Proteome of vehicle-treated mouse mammary tumour cells carrying a conditional p38α allele (rows 1–540 of 2700)

These are cultured mouse mammary tumour cells engineered so that the p38α kinase gene (Mapk14) can be deleted by adding 4-hydroxytamoxifen. This page covers the control cultures, which received only the ethanol vehicle and so keep p38α. The cells were SILAC-labelled, and proteins were measured from whole-cell lysates.

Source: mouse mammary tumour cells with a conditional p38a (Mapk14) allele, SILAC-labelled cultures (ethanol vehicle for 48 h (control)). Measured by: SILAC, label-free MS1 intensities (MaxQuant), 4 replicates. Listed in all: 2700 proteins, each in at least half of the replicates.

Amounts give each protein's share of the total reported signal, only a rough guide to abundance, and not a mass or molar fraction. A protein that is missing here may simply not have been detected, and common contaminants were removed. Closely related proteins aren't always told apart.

gene	share (%)	found in
Pkm	3.4	4/4
Eef1a1	2.7	4/4
Gapdh	2.1	4/4
Ppia	2	4/4
Eno1	1.9	4/4
Lgals1	1.8	4/4
Anxa2	1.7	4/4
Hspa8	1.3	4/4
Hsp90ab1	1.3	4/4
Eef2	1.3	4/4
Flnb	1.2	4/4
Lmna	1.1	4/4
Pgk1	1.1	4/4
Actc1/Acta1/Actg2/…	1	4/4
Anxa1	0.98	4/4
Hist1h2bp/H2bc4/H2bc18/…	0.73	4/4
Ldha	0.73	4/4
Plec	0.72	4/4
Flna	0.71	4/4
Ncl	0.69	4/4
Aldoa	0.65	4/4
Anxa3	0.65	4/4
Cfl1	0.64	4/4
Myh9	0.63	4/4
Hnrnpa2b1	0.6	4/4
Eif5a/Eif5a2	0.56	4/4
Rpsa	0.54	4/4
Hsp90aa1	0.54	4/4
Vcp	0.53	4/4
Krt18	0.52	4/4
Actb	0.51	4/4
Fscn1	0.48	4/4
Tagln2	0.44	4/4
Pgam1	0.43	4/4
Ywhaz	0.43	4/4
Arhgdia	0.43	4/4
Eef1g	0.42	4/4
Rack1	0.41	4/4
Prdx1	0.4	4/4
Hnrnpa3	0.4	4/4
Tpi1	0.4	4/4
Cct2	0.39	4/4
Mif	0.39	4/4
Tkt	0.39	4/4
Ywhae	0.39	4/4
Npm1	0.39	4/4
Actn4	0.38	4/4
Actn1	0.35	4/4
Cltc	0.35	4/4
Anxa5	0.35	4/4
Stip1	0.35	4/4
Eif3b	0.34	4/4
Hnrnpk	0.34	4/4
Rplp2	0.33	4/4
Rpl4	0.32	4/4
Hspa4	0.32	4/4
Pabpc1	0.32	4/4
Hnrnpu	0.32	4/4
Pa2g4	0.32	4/4
Hnrnpa1	0.31	4/4
Rps3	0.3	4/4
Rplp0	0.3	4/4
Calm3/Calm2/Calm1	0.3	4/4
Atic	0.3	4/4
Msn	0.29	4/4
Myl6	0.28	4/4
Sptan1	0.28	4/4
Cse1l	0.27	4/4
Ran	0.27	4/4
Eef1d	0.27	4/4
Eif4a1	0.26	4/4
Eef1b	0.26	4/4
Rpl7	0.26	4/4
Phgdh	0.26	4/4
Cct5	0.25	4/4
Hnrnpf	0.25	4/4
Rpl27	0.25	4/4
Rps2	0.24	4/4
Rps3a	0.24	4/4
Prdx6	0.24	4/4
Rpl7a	0.24	4/4
Nme2	0.23	4/4
Fabp5	0.23	4/4
Txn	0.23	4/4
Rpl12	0.22	4/4
Krt7	0.22	4/4
Eif6	0.22	4/4
Cct8	0.22	4/4
Tmsb10	0.22	4/4
Capg	0.22	4/4
Cct3	0.21	4/4
Rps8	0.21	4/4
Rpl6	0.21	4/4
Rpl5	0.2	4/4
Nap1l1	0.2	4/4
Rplp1	0.2	4/4
Ptbp1	0.19	4/4
Tpm3	0.19	4/4
Rps4x	0.19	4/4
Fasn	0.19	4/4
Psat1	0.18	4/4
Cct4	0.18	4/4
Gsn	0.18	4/4
Tcp1	0.18	4/4
Rpl3	0.18	4/4
Uba1	0.18	4/4
Mtap	0.18	4/4
Naca	0.18	4/4
Hnrnpab	0.18	4/4
Cct6a	0.18	4/4
Tln1	0.17	4/4
Cap1	0.17	4/4
Vcl	0.17	4/4
Hspb1	0.17	4/4
Rps12	0.17	4/4
Sptbn1	0.17	4/4
Sfpq	0.17	4/4
Rnh1	0.16	4/4
Lgals3	0.16	4/4
Krt8	0.16	4/4
Tubb5	0.16	4/4
Iqgap1	0.16	4/4
Tpm4	0.16	4/4
Rpl17	0.16	4/4
Cct7	0.16	4/4
Hnrnpl	0.16	4/4
Tpt1	0.16	4/4
Rpl30	0.15	4/4
Actbl2	0.15	4/4
Kpnb1	0.15	4/4
Rps6	0.15	4/4
Hnrnpm	0.15	4/4
Pebp1	0.15	4/4
Nme1	0.15	4/4
Rps9	0.15	4/4
Ddx5	0.15	4/4
Hmgb1	0.15	4/4
Vars1	0.14	4/4
Rpl22	0.14	4/4
Gdi2	0.14	4/4
Syncrip	0.14	4/4
Set	0.14	4/4
Rbm3	0.14	4/4
Esd	0.14	4/4
Rps13	0.14	4/4
Rpl23a	0.14	4/4
Ppa1	0.14	4/4
S100a10	0.13	4/4
Clic1	0.13	4/4
Septin2	0.13	4/4
Nars1	0.13	4/4
Rps19	0.13	4/4
Myh14	0.13	4/4
Snd1	0.13	4/4
Ptges3	0.13	4/4
Ywhaq	0.13	4/4
Pls3	0.13	4/4
Hnrnpc	0.13	4/4
S100a6	0.12	4/4
Anxa4	0.12	4/4
Rpl10a	0.12	4/4
Pcbp1	0.12	4/4
Gpi	0.12	4/4
Rpl23	0.12	4/4
Myl12b/Myl9	0.12	4/4
Rpl8	0.12	4/4
Glrx3	0.12	4/4
Prdx2	0.12	4/4
Eprs1	0.12	4/4
Acly	0.12	4/4
Hnrnpd	0.12	4/4
Pdcd6ip	0.12	4/4
Nono	0.12	4/4
Rps11	0.12	4/4
Rpl13	0.12	4/4
Rps25	0.12	4/4
Eif4g1	0.12	4/4
Rps28	0.11	4/4
Psma5	0.11	4/4
Psma7	0.11	4/4
G3bp1	0.11	4/4
Htra1	0.11	4/4
Fus	0.11	4/4
S100a11	0.11	4/4
Pfn1	0.11	4/4
Hdlbp	0.11	4/4
Rps17	0.11	4/4
Rcc2	0.11	4/4
Ybx1	0.11	4/4
St13	0.11	4/4
Psmd2	0.11	4/4
Prmt1	0.11	4/4
Rps20	0.11	4/4
Pdia3	0.11	4/4
Fkbp4	0.11	4/4
Anxa11	0.1	4/4
Rps18	0.1	4/4
Prpf19	0.1	4/4
Serbp1	0.1	4/4
Rpl18	0.1	4/4
Hsph1	0.1	4/4
Psmc5	0.1	4/4
Aars1	0.1	4/4
Rpl27a	0.1	4/4
Cacybp	0.1	4/4
Cdk1	0.1	4/4
Impdh2	0.1	4/4
Rpl13a	0.1	4/4
Ranbp1	0.099	4/4
Srsf1	0.098	4/4
Btf3	0.097	4/4
Pgd	0.097	4/4
Cnn3	0.097	4/4
Dpysl2	0.097	4/4
Fubp1	0.096	4/4
Ddb1	0.096	4/4
Capzb	0.096	4/4
Anxa8	0.096	4/4
Prep	0.095	4/4
Dbi	0.094	4/4
H2az2/H2az1	0.094	4/4
Rps16	0.094	4/4
Pcna	0.094	4/4
Ddx21	0.091	4/4
Ahcy	0.091	4/4
Crip2	0.089	4/4
Mtpn	0.089	4/4
Tpm1	0.089	4/4
Sars1	0.088	4/4
Anxa6	0.087	4/4
Actr3	0.087	4/4
Trim28	0.087	4/4
Hmgb2	0.086	4/4
Rps21	0.086	4/4
Rpl15	0.086	4/4
Rpl32	0.086	4/4
Rangap1	0.085	4/4
Lmnb1	0.085	4/4
Psmc3	0.085	4/4
Eif2s3x/Eif2s3y	0.085	4/4
Psmc6	0.084	4/4
Ctps1	0.084	4/4
Tardbp	0.084	4/4
Akr1b1	0.084	4/4
Ywhag	0.083	4/4
Hnrnpa0	0.083	4/4
Rps14	0.083	4/4
Atox1	0.083	4/4
Ipo5	0.082	4/4
Serpinb5	0.082	4/4
Psmc4	0.082	4/4
Mybbp1a	0.08	4/4
Caprin1	0.08	4/4
Gstp1/Gstp2	0.079	4/4
Gsto1	0.079	4/4
Sfn	0.079	4/4
Rpl14	0.078	4/4
Hsp90b1	0.078	4/4
Matr3	0.078	4/4
Hint1	0.078	4/4
Rps7	0.078	4/4
Rpl21	0.078	4/4
Dync1h1	0.077	4/4
Eif4h	0.076	4/4
Eftud2	0.075	4/4
Psma1	0.075	4/4
Elavl1	0.074	4/4
Gars1	0.074	4/4
Rps27a/Ubb/Ubc	0.074	4/4
Ddx1	0.074	4/4
Dhx9	0.074	4/4
Wdr1	0.074	4/4
Psmd13	0.074	4/4
Snu13	0.073	4/4
Ewsr1	0.073	4/4
Rars1	0.073	4/4
Iars1	0.073	4/4
Mthfd1	0.072	4/4
Cttn	0.072	4/4
Pdlim1	0.072	4/4
Tars1	0.071	4/4
Ube2l3	0.07	4/4
Hnrnph1	0.07	4/4
Hspa5	0.069	4/4
Eif3a	0.069	4/4
Gart	0.069	4/4
Khsrp	0.069	4/4
Eif3i	0.069	4/4
Rpl24	0.069	4/4
Rpl9	0.068	4/4
Erh	0.068	4/4
Psma6	0.068	4/4
P4hb	0.068	4/4
Baiap2	0.068	4/4
Ruvbl2	0.068	4/4
Cstb	0.067	4/4
Serpinb6	0.067	4/4
Atp5f1b	0.067	4/4
Nudc	0.067	4/4
Ywhah	0.066	4/4
Otub1	0.066	4/4
Acot7	0.066	4/4
Septin7	0.066	4/4
Tmpo	0.066	4/4
Strap	0.065	4/4
Ruvbl1	0.065	4/4
Rpl18a	0.065	4/4
Hdgf	0.065	4/4
Cnbp	0.065	4/4
Ppid	0.065	4/4
Eif2s1	0.064	4/4
Psmd11	0.063	4/4
Rpl31	0.063	4/4
Rtcb	0.063	4/4
Calr	0.063	4/4
Abce1	0.063	4/4
Kpna2	0.062	4/4
Aprt	0.062	4/4
Kars1	0.062	4/4
Psmd1	0.062	4/4
Hspd1	0.062	4/4
Txnrd1	0.061	4/4
Rps24	0.061	4/4
G6pdx	0.061	4/4
Ehd1	0.061	4/4
Mcm3	0.061	4/4
Cand1	0.061	4/4
Rpl19	0.061	4/4
Pfkl	0.06	4/4
Usp14	0.06	4/4
Cdv3	0.06	4/4
Rpl11	0.06	4/4
Snrpd2	0.06	4/4
Lta4h	0.059	4/4
Ywhab	0.059	4/4
Ppp2r1a	0.059	4/4
Psmd6	0.059	4/4
Rps5	0.058	4/4
Nasp	0.058	4/4
Mapre1	0.058	4/4
Ipo7	0.058	4/4
U2af2	0.058	4/4
Phb1	0.058	4/4
Snrpd3	0.058	4/4
Sf3a1	0.058	4/4
Ctsd	0.058	4/4
Park7	0.057	4/4
Psmd3	0.057	4/4
Fdps	0.057	4/4
Psmc2	0.057	4/4
Psmd12	0.057	4/4
Srsf2	0.056	4/4
Actg1	0.056	4/4
Dstn	0.056	4/4
Alyref/Alyref2	0.056	4/4
Eif4b	0.056	4/4
Ssb	0.056	4/4
Cbx3	0.055	4/4
Ybx3	0.055	4/4
Pcbp2	0.055	4/4
Csde1	0.055	4/4
Rpl10/Rpl10l	0.055	4/4
Capza2	0.054	4/4
Capza1	0.054	4/4
Hprt1	0.054	4/4
Rps15a	0.054	4/4
Psmb1	0.054	4/4
Dars1	0.053	4/4
Prdx4	0.053	4/4
Rbbp4	0.053	4/4
Ssrp1	0.053	4/4
Ddx17	0.053	4/4
Cars1	0.053	4/4
Mcm2	0.052	4/4
Jpt1	0.052	4/4
Nsfl1c	0.052	4/4
Ube2n	0.052	4/4
Psmd4	0.052	4/4
Rps26	0.052	4/4
Prpf8	0.052	4/4
Dhx15	0.052	4/4
Mdh1	0.051	4/4
Tjp2	0.051	4/4
Psmb5	0.051	4/4
Serpinb2	0.051	4/4
Tpr	0.051	4/4
Pgls	0.051	4/4
Prdx5	0.051	4/4
Txnl1	0.05	4/4
Usp5	0.05	4/4
Rps23	0.05	4/4
Eif2s2	0.05	4/4
Srrm2	0.05	4/4
Psma4	0.05	4/4
Rbbp7	0.05	4/4
Sf3b3	0.049	4/4
Rps10	0.049	4/4
Adk	0.049	4/4
Taldo1	0.049	4/4
Ezr	0.049	4/4
Eif4g3	0.049	4/4
Fkbp1a	0.049	4/4
Dkc1	0.049	4/4
Eif3g	0.048	4/4
Idi1	0.048	4/4
Mdh2	0.048	4/4
Srm	0.048	4/4
Ubap2	0.048	4/4
Rbmxl1/Rbmx	0.048	4/4
Rad23b	0.048	4/4
Rpl36	0.047	4/4
Xpo1	0.047	4/4
Eppk1	0.047	4/4
Eps8l2	0.047	4/4
Snrpd1	0.047	4/4
Puf60	0.046	4/4
Septin9	0.046	4/4
Cast	0.046	4/4
Sugt1	0.046	4/4
Npepps	0.046	4/4
Eif5	0.046	4/4
Rpl37a	0.046	4/4
Pdlim5	0.045	4/4
Cdc37	0.045	4/4
Asns	0.045	4/4
Adh5	0.045	4/4
Psmb4	0.045	4/4
Arpc1b	0.045	4/4
Ubap2l	0.045	4/4
Ddx3x/D1Pas1	0.044	4/4
Psma2	0.044	4/4
Eif3f	0.044	4/4
Eif3d	0.044	4/4
Etf1	0.044	4/4
Eif3c	0.044	4/4
Sf3a3	0.044	4/4
Dazap1	0.044	4/4
Pkd1	0.043	3/4
Elob	0.043	4/4
Supt16h	0.043	4/4
Dst	0.043	4/4
Dnaja1	0.043	4/4
Rps15	0.043	4/4
Banf1	0.043	4/4
Lars1	0.043	4/4
Mcm6	0.043	4/4
Anp32b	0.042	4/4
Tubb6	0.042	4/4
Nap1l4	0.042	4/4
Psma3	0.042	4/4
Dctn2	0.042	4/4
Rbm14	0.041	4/4
Rpl38	0.041	4/4
Srsf3	0.041	4/4
Ppl	0.041	4/4
Rpl26	0.04	4/4
Eif3l	0.04	4/4
Uchl3/Uchl4	0.04	4/4
Arpc4	0.04	4/4
Sf1	0.04	4/4
Psmb2	0.04	4/4
Thop1	0.04	4/4
Gcn1	0.039	4/4
Psmd7	0.039	4/4
Gsr	0.039	4/4
Ahsa1	0.039	4/4
Septin11	0.038	4/4
Copb2	0.038	4/4
Fbl	0.038	4/4
Skp1	0.038	4/4
Ctnna1	0.038	4/4
Nop58	0.038	4/4
Eif3m	0.037	4/4
Mat2a	0.037	4/4
Bub3	0.037	4/4
Eif3e	0.037	4/4
Ccdc88a	0.037	2/4
Gspt1	0.037	4/4
Yars1	0.037	4/4
Nutf2	0.037	4/4
Pacsin2	0.036	4/4
Nsun2	0.036	4/4
Map3k20	0.036	4/4
Mcm4	0.036	4/4
Dnm1l	0.036	4/4
Lap3	0.036	4/4
Actr2	0.036	4/4
Ubqln1	0.036	4/4
Hnrnpul2	0.035	4/4
Bax	0.035	4/4
Mvp	0.035	4/4
Tmod3	0.035	4/4
Shroom4	0.035	4/4
Ddx6	0.035	4/4
Lasp1	0.035	4/4
Capn2	0.035	4/4
Sumo2/Sumo3	0.035	4/4
Nop56	0.035	4/4
Qars1	0.034	4/4
Ppib	0.034	4/4
Paics	0.034	4/4
Zyx	0.034	4/4
Pabpn1	0.034	4/4
Eif4a3	0.034	4/4
Psmc1	0.034	4/4
Numa1	0.034	4/4
Basp1	0.034	4/4
Nmt1	0.033	4/4
Vps35	0.033	4/4
Snrnp200	0.033	4/4
Pak2	0.033	4/4
Pafah1b1	0.033	4/4
Psmb3	0.033	4/4
Srsf7	0.033	4/4
Aimp1	0.033	4/4
Dnaja2	0.033	4/4
Akr1a1	0.033	4/4
Copa	0.033	4/4
Cpsf6	0.033	4/4
Eif3h	0.033	4/4
Idh1	0.033	4/4
Ak2	0.033	4/4
Snrpa	0.033	4/4
Arpc2	0.032	4/4
Gmps	0.032	4/4
Abracl	0.032	4/4
Pin1	0.032	4/4
Atxn10	0.032	4/4
Psme1	0.032	4/4
Hspe1	0.032	4/4
Apex1	0.032	4/4
Sgta	0.032	4/4
Mapk1	0.032	4/4
Tcea1	0.032	4/4
Tpd52	0.031	4/4
Tra2b	0.031	4/4
Npm3	0.031	4/4
Cryab	0.031	4/4
Adss2	0.031	4/4
Anp32e	0.031	4/4

Glycolytic enzymes (pyruvate kinase, GAPDH, enolase, phosphoglycerate kinase, lactate dehydrogenase A), translation elongation factors and chaperones such as HSC70 and HSP90 lead the list, as expected for a proliferating cancer cell line. Epithelial keratin 18 is among the abundant proteins, and so are the annexins A1, A2, A3 and A5 and galectin-1.